# 1-acyl-sn-glycerol-3-phosphate acyltransferase alpha (Agpat1), Mus musculus

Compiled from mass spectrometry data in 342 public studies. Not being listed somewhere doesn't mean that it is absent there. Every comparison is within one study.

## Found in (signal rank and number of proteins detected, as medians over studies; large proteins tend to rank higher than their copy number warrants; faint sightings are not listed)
dentate gyrus — rank 460 of 4700 (1 study)
round spermatids — rank 990 of 6100 (2 studies, 600 to 1400)
mixed forebrain culture — rank 790 of 3300 (1 study)
gonadal adipose tissue — rank 1300 of 6400 (1 study)
NSC-34 cells — rank 1500 of 6300 (1 study)
hippocampal neurons — rank 1600 of 7300 (2 studies, 1100 to 2100)
cortex — rank 1400 of 5400 (2 studies, 850 to 2000)
tibialis anterior muscle — rank 1000 of 2800 (1 study)
brown adipose tissue — rank 1400 of 4600 (9 studies, middle half 1100 to 1500)
adipose tissue — rank 1800 of 6500 (1 study)
oocytes — rank 1500 of 4700 (2 studies, 970 to 2000)
intestinal epithelial cells — rank 1900 of 7300 (1 study)
midbrain — rank 1600 of 5100 (1 study)
corpus callosum — rank 1600 of 5100 (2 studies, 1300 to 1900)
gastrocnemius muscle — rank 1400 of 3800 (4 studies, 900 to 2200)
calvarial osteoblasts — rank 1600 of 4800 (1 study)
cortical astrocytes — rank 1900 of 6500 (1 study)
quadriceps muscle — rank 1600 of 4700 (2 studies, 1000 to 2200)
intestine — rank 2100 of 7600 (3 studies, 1600 to 4500)
late 1-cell embryo — rank 1800 of 5200 (2 studies, 1400 to 2200)
hypothalamus — rank 2000 of 6300 (5 studies, 1100 to 2500)
primary neurons — rank 2400 of 9200 (1 study)
cerebellum — rank 1800 of 5500 (7 studies, 1300 to 2300)
small intestine — rank 2100 of 6900 (1 study)
liver-recruited macrophages — rank 1700 of 4600 (1 study)
neural retina — rank 2000 of 6200 (2 studies, 1700 to 2400)
forebrain excitatory neurons — rank 1800 of 4700 (1 study)
embryonic cerebral cortex — rank 2000 of 6200 (2 studies, 1800 to 2300)
small intestine epithelium — rank 1700 of 4200 (2 studies, 1600 to 1800)
gonadal white adipocytes — rank 2300 of 7600 (1 study)
brain endothelial cells — rank 1900 of 4900 (4 studies, 1000 to 3100)
pancreatic islets — rank 2300 of 7200 (4 studies, 2200 to 2600)
subcutaneous adipose tissue — rank 2100 of 6200 (2 studies, 2100 to 2200)
brain — rank 2100 of 5800 (31 studies, middle half 1700 to 2700)
cardiomyocytes — rank 2000 of 5500 (1 study)
nucleus accumbens — rank 2000 of 5400 (1 study)
cerebral cortex — rank 2200 of 6300 (11 studies, middle half 1700 to 3300)
pancreas — rank 2400 of 7400 (2 studies, 1700 to 3200)
bEnd.3 cells — rank 2100 of 5300 (2 studies, 1800 to 2300)
prostate — rank 1600 of 3100 (2 studies, 1400 to 1800)
pulmonary artery smooth muscle cells — rank 1400 of 2200 (1 study)
mini-oocytes — rank 2200 of 6000 (1 study)
cultured microglia — rank 2400 of 7000 (1 study)
subcutaneous white adipose tissue — rank 2300 of 6100 (3 studies, 1600 to 3000)
cortical neurons — rank 2200 of 5500 (7 studies, 900 to 4100)
Purkinje cells — rank 1500 of 2600 (1 study)
spermatocytes — rank 2500 of 7000 (1 study)
visceral adipose tissue — rank 2400 of 6300 (2 studies, 2300 to 2400)
hippocampus — rank 2100 of 4800 (27 studies, middle half 1700 to 2600)
nucleus pulposus — rank 2000 of 4300 (1 study)
soleus muscle — rank 2100 of 4900 (4 studies, 1700 to 2900)
kidney glomerulus — rank 2900 of 8800 (1 study)
brainstem — rank 2200 of 5000 (2 studies, 1800 to 2600)
MII oocytes — rank 2200 of 5200 (2 studies)
testis — rank 2700 of 7800 (4 studies, 1400 to 5600)
MIN6 cells — rank 2800 of 8300 (1 study)
spinal cord — rank 2300 of 5300 (2 studies, 1900 to 2600)
late 2-cell embryo — rank 2200 of 5200 (2 studies, 2000 to 2500)
medial prefrontal cortex — rank 1500 of 2400 (1 study)
hepatoma cells — rank 2900 of 8600 (1 study)
striatum — rank 2300 of 5400 (6 studies, 1600 to 5000)
glomerulus — rank 2700 of 7400 (2 studies, 2400 to 3000)
epididymal white adipose tissue — rank 2600 of 6700 (2 studies, 2400 to 2800)
colon epithelial cells — rank 2400 of 5800 (4 studies, 1500 to 4600)
skeletal muscle — rank 2000 of 3700 (6 studies, 1500 to 3100)
kidney — rank 2500 of 5900 (14 studies, middle half 2300 to 3100)
microglia — rank 2600 of 6100 (8 studies, middle half 2000 to 3200)
mast cells — rank 2700 of 6600 (1 study)
GT1-7 cells — rank 2000 of 3700 (1 study)
circle of Willis — rank 2100 of 4000 (1 study)
KP-1 cells — rank 2000 of 3600 (1 study)
bone marrow — rank 2900 of 7600 (2 studies, 1600 to 4200)
cardiac outflow tract — rank 2700 of 6200 (1 study)
colon — rank 3100 of 8200 (4 studies, 2600 to 3600)
bone marrow-derived macrophages — rank 2700 of 6300 (5 studies, 2200 to 5100)
cortical GFP-negative cells — rank 2300 of 4700 (1 study)
inhibitory forebrain neurons — rank 2100 of 3800 (1 study)
sperm — rank 2300 of 4600 (2 studies, 1800 to 2900)
sciatic nerve — rank 2800 of 6400 (5 studies, 1500 to 4600)
C2C12 myotubes — rank 2500 of 5400 (2 studies, 2500 to 2600)
kidney tubules — rank 2700 of 6100 (2 studies, 2300 to 3200)
Neuro-2a cells — rank 2600 of 5500 (2 studies, 2200 to 3000)
jejunum — rank 2900 of 6700 (2 studies, 2500 to 3300)
distal colon — rank 2800 of 6000 (1 study)
lung adenocarcinoma cells — rank 2700 of 5500 (1 study)
prefrontal cortex — rank 2700 of 5600 (4 studies, 1600 to 3700)
thalamus — rank 3400 of 8800 (1 study)
dorsal root ganglion — rank 3200 of 7900 (3 studies, 2400 to 3500)
primary myoblasts — rank 2600 of 5000 (2 studies, 2600 to 2700)
right ventricle — rank 2500 of 4800 (2 studies, 2100 to 3000)
astrocytes — rank 3100 of 6800 (2 studies, 2900 to 3200)
γδT17 cells — rank 2900 of 6100 (1 study)
KPK cells — rank 2300 of 3700 (1 study)
embryonic fibroblasts — rank 3100 of 6800 (9 studies, middle half 2600 to 3400)
lung — rank 3100 of 7000 (9 studies, middle half 2600 to 3800)
intestinal organoids — rank 2800 of 5300 (2 studies, 2300 to 3200)
splenic red pulp macrophages — rank 3000 of 6400 (1 study)
glomeruli — rank 3800 of 9700 (1 study)
retina — rank 2600 of 4800 (7 studies, 1500 to 3200)
heart — rank 2600 of 4700 (6 studies, 930 to 3200)
spinal cord macrophages — rank 3500 of 8400 (1 study)
Paneth cells (Mus musculus with Salmonella enterica) — rank 2600 of 4600 (1 study)
proximal colon — rank 3000 of 5900 (1 study)
Paneth cells — rank 2700 of 4600 (1 study)
fibroblasts — rank 3600 of 7900 (1 study)
lung neutrophils — rank 2600 of 4200 (1 study)
blood myeloid cells — rank 3100 of 6000 (1 study)
ileum — rank 3200 of 6100 (1 study)
thymus — rank 3600 of 7900 (2 studies, 3400 to 3900)
spleen — rank 3700 of 8200 (6 studies, 2100 to 5100)
spermatogonia — rank 3200 of 5900 (2 studies, 2800 to 3600)
J774A.1 cells — rank 3200 of 5900 (1 study)
BV-2 cells — rank 3700 of 8100 (1 study)
thoracic aorta — rank 3700 of 7900 (1 study)
gastric epithelial cells — rank 2800 of 4400 (1 study)
large intestine — rank 3600 of 7300 (1 study)
cultured hippocampal neurons — rank 2800 of 4400 (1 study)
muscle stem cells — rank 3200 of 5900 (2 studies, 2300 to 4100)
colon epithelium (Mus musculus with Citrobacter rodentium) — rank 3400 of 6300 (1 study)
N9 microglia — rank 3400 of 6300 (1 study)
CD8+ T cells — rank 3600 of 6800 (6 studies, 2300 to 4700)
activated B cells — rank 3800 of 7800 (2 studies, 3700 to 4000)
left ventricle — rank 3000 of 4800 (3 studies, 2000 to 3200)
cortico-hippocampal neurons — rank 2700 of 4000 (1 study)
IMG microglial cells — rank 3900 of 7700 (2 studies, 3000 to 4800)
bone marrow neutrophils — rank 2900 of 4200 (1 study)
tenocytes — rank 3500 of 6200 (1 study)
naive CD4+ T cells — rank 3000 of 4500 (1 study)
stomach — rank 4000 of 7700 (3 studies, 3800 to 4400)
CD4+ T cells — rank 3900 of 7500 (2 studies, 3900 to 4000)
embryo — rank 3400 of 5400 (2 studies, 2800 to 4000)
small cell lung cancer cells — rank 3500 of 5700 (1 study)
NIH-3T3 cells — rank 3800 of 6800 (1 study)
RAW264.7 cells — rank 3600 of 5700 (2 studies, 3200 to 3900)
diaphragm — rank 3700 of 6100 (1 study)
marginal zone B cells — rank 3300 of 4900 (1 study)
splenic marginal zone B cells — rank 3300 of 4900 (1 study)
pericytes — rank 3400 of 5000 (1 study)
ovary — rank 4000 of 6900 (2 studies, 3900 to 4100)
podocytes — rank 4200 of 7400 (1 study)
T cells — rank 4000 of 6800 (2 studies, 3300 to 4700)
peritoneal macrophages — rank 4000 of 6800 (1 study)
skin fibroblasts — rank 3600 of 5400 (1 study)
cytotoxic T cells — rank 4000 of 6800 (3 studies, 3500 to 4100)
pancreatic cancer cells — rank 4200 of 7100 (1 study)
B16-F10 cells — rank 4400 of 7400 (1 study)
lung fibroblasts — rank 4300 of 7100 (1 study)
B cells — rank 4300 of 6800 (2 studies, 3700 to 4800)
liver — rank 4700 of 8000 (6 studies, 3600 to 6200)
LM3 cells — rank 4000 of 5800 (1 study)
embryonic stem cells — rank 4400 of 7000 (6 studies, 2200 to 4800)
anterior presomitic mesoderm — rank 4600 of 7500 (1 study)
C2C12 cells — rank 4600 of 7200 (1 study)
MutuDC cells — rank 4400 of 6400 (1 study)
forearm bone — rank 4400 of 6400 (1 study)
somites — rank 4700 of 7500 (1 study)
posterior presomitic mesoderm — rank 5000 of 7400 (1 study)
Hepa 1-6 cells — rank 5200 of 7800 (1 study)

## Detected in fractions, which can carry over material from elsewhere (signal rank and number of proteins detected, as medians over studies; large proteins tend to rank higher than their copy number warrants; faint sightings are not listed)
brain, extracellular vesicles — rank 720 of 3700 (1 study)
hippocampus, synaptosomes — rank 1300 of 6600 (2 studies, 1200 to 1500)
small intestinal epithelial cells, membranes — rank 1300 of 6400 (1 study)
cerebral cortex, synaptosomes — rank 1500 of 8100 (1 study)
cortical neuron neurites, neurites — rank 1200 of 4500 (1 study)
cortical neuron soma, soma — rank 1500 of 5800 (1 study)
bone marrow, membranes — rank 1900 of 8500 (1 study)
hippocampus, cytosol — rank 2000 of 7800 (1 study)
cerebral cortex, cytosol — rank 2200 of 8200 (1 study)

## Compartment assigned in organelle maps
endoplasmic reticulum and golgi apparatus — E14TG2a cells
endoplasmic reticulum — cortical neurons

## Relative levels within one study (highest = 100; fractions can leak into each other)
late 1-cell embryo 100, MII oocytes 89, 4-cell embryo 76, late 2-cell embryo 73, down to morula 39
cultured microglia 100, microglia 56, BV-2 cells 44
brain 100, kidney 85, liver 40
brain 100, gonadal adipose tissue 84, subcutaneous white adipose tissue 60, bone marrow 53, down to heart 13
dorsal root ganglion 100, sciatic nerve 87, dorsal spinal cord 64
fractions of neural stem cells: whole 100, nucleus 94, cytosol 30
fractions of 4T1 cells: blebbisomes 100, 2800 g pellet 76, motile vesicles 53, large extracellular vesicles 33, down to small extracellular vesicles 12

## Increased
brown adipose tissue of mice | 12 weeks high-fat diet vs chow diet, in wild type | 1.6x (n=4)
C2C12 mouse myoblast cells | Zbed6 knockout vs wild type | 1.8x
mouse embryonic fibroblasts and early iPSC colonies during reprogramming with Yamanaka factors | CYLD-deficient vs wild-type, day 3 of reprogramming | 4.2x (n=3)
mouse embryonic stem cell-derived gastruloids | 120 h vs 0 h | 1.8x (n=3)
mini-gut organoids grown from mouse Lgr5+ intestinal stem cells in Matrigel | differentiated enterocyte-like state (Wnt inhibition with IWP-2) vs crypt-like state (Wnt stimulation with CHIR99021) | 1.8x (n=3)
mini-gut organoids grown in Matrigel from mouse Lgr5+ intestinal stem cells | differentiated (Wnt inhibition, IWP-2) vs crypt-like (Wnt stimulation, CHIR99021) | 1.8x (n=3)
kidney of C57BL/6J mice | 4 weeks vs 1 week of age | 1.7x (n=10)
late 1-cell embryos of B6D2F1 mice vs metaphase II oocytes of B6D2F1 mice | late 1-cell embryos vs MII oocytes | 1.9x (n=2)
cytoplasmic fraction of livers from 3-month-old C57BL/6 mice | hepatocyte-specific Atg7 knockout vs control | 4.8x
cytoplasmic fraction of livers from 3-month-old C57BL/6 mice | hepatocyte Atg7 knockout with p62 S351A vs control | 5.2x
cytoplasmic fraction of livers from 3-month-old C57BL/6 mice | hepatocyte Atg7 knockout with p62 T352A vs control | 2.3x
oocyte-like cells (mini-oocytes) induced in culture from mouse embryonic stem cells vs fully grown oocytes collected from ovaries of mice | 4F mini-oocytes (day 21) vs in vivo fully grown oocytes | 2.2x (n=3)
Wnk1 fl/- MLL-AF9 mouse leukaemia cells grown in culture | 4-hydroxytamoxifen-induced Wnk1 deletion vs ethanol | 1.4x (n=4)
neural retina of mice | AdipoR1 knockout vs wild type | quantified only in AdipoR1 KO retina (n=6)
sorted male germ cells from mouse testis | zygotene vs leptotene spermatocytes | 3.1x (n=3)
subcutaneous white adipose tissue of male C57BL/6J mice | cold (5 °C) vs thermoneutral (30 °C), 3 weeks | 1.8x (n=5)

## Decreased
splenic follicular B cells from mice, sorted and activated in culture with anti-IgM and IL-4 for 24 h | Myc knockout vs control | 1.7x (n=3)
B cells purified from lymph nodes of adult C57BL/6 mice | anti-CD40 + IL-4 (40 h) vs naive | 2.2x (n=3)
B cells purified from lymph nodes of adult C57BL/6 mice | anti-IgM (40 h) vs naive | 2.6x (n=3)
B cells purified from lymph nodes of adult C57BL/6 mice | anti-IgM + anti-CD40 (40 h) vs naive | 3.1x (n=3)
B cells purified from lymph nodes of adult C57BL/6 mice | anti-IgM + anti-CD40 + IL-4 (40 h) vs naive | 2.6x (n=3)
B cells purified from lymph nodes of adult C57BL/6 mice | anti-IgM + IL-4 (40 h) vs naive | 3.3x (n=3)
CD8+ T cells from wild-type mice | CD3/CD28 stimulation for 48 h vs not stimulated, Foxk1 knockout | 1.9x (n=4)
EpCAM+ colonic epithelial cells sorted from distal colon of C57BL/6 mice | wild-type C. rodentium-attached cells (6 dpi) vs uninfected | 1.3x (n=3)
mouse embryonic stem cells (E14TG2a) differentiated towards epiblast-like cells | 48 h of epiblast-like cell induction vs untreated | 1.8x (n=4)
mouse embryonic stem cells (E14TG2a) differentiated towards epiblast-like cells | 72 h of epiblast-like cell induction vs untreated | 1.6x (n=4)
female 1.8 XX mouse embryonic stem cells | XO vs XX wild type | 1.8x (n=6)
gastrocnemius muscle of adult male mice | COX10 knockout vs wild type | 3.3x (n=3)
mouse embryonic stem cell-derived gastruloids | 48 h vs 0 h | quantified only in 0 h (n=3)
mouse embryonic stem cell-derived gastruloids | 72 h vs 0 h | quantified only in 0 h (n=3)
heart tissue of mice | heterozygous Chchd10 mutant knock-in vs wild type | 1.5x (n=4)
intestinal epithelial cells isolated from the colon of mice | wild-type Citrobacter rodentium infection vs uninfected | 1.4x (n=2)
oocytes isolated from mouse ovaries | postnatal day 10 vs day 5 | 1.6x (n=6)
sciatic nerve of C57BL/6J mice | 14-week-old vs 4-week-old females | 1.5x (n=3)

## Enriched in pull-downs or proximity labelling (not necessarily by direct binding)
streptavidin pull-downs of biotinylated proteins from isolated cortical blood vessels of adult mice with astrocyte-specific AAV expression | astrocyte TurboID endfoot pull-down vs tdTomato control pull-down, both LPS-injected | quantified only in TurboID LPS (n=3)

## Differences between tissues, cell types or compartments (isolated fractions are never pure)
extracellular vesicles from mouse 4T1 breast cancer cells | MoVes vs small EVs | 4.2x higher (n=3)
Mus musculus | isolated brain endothelial cells vs full brain tissue | 1.9x lower (n=4)
Mus musculus | cTECs vs mTECs | 1.4x lower (n=3)
Mus musculus | dorsal spinal cord vs dorsal root ganglia | 1.5x lower (n=6)
Mus musculus | villi vs crypts, both pair-fed | 2.1x higher (n=7)
Mus musculus nuclear extract | kidney vs liver, ZT10 | 2.7x higher (n=3)
Mus musculus | liver vs brain | 2.5x lower (n=2)
mouse neural stem cells | nucleus vs cytosol | 3.1x higher (n=4)
Mus musculus | epithelial cell-enriched fraction vs whole jejunum tissue | 1.6x higher (n=9)